## E3 ubiquitin-protein ligase (Dtx3) in Rattus norvegicus

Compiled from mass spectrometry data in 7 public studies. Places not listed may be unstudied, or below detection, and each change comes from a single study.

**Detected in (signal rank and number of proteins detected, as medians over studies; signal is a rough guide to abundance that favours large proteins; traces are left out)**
  medial amygdala: no. 3100 of 4500 (1 study)
  hippocampus: no. 4300 of 8000 (3 studies, 3000 to 4700)
  frontal cortex: no. 4200 of 6700 (1 study)
  INS-1E cells: no. 5500 of 10000 (1 study)

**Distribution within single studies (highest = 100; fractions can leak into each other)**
  fractions of INS-1E cells: cytoplasm 100, whole 51, membranes 15, nucleus 8

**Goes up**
  membrane-enriched fraction of rat L6 myoblast cell line differentiated into myotubes | 7-day myotubes vs undifferentiated myoblasts | 1.5x (n=3)

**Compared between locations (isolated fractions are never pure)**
  Rattus norvegicus INS-1E cells | membrane fraction vs total lysate | 4.1x lower (n=3)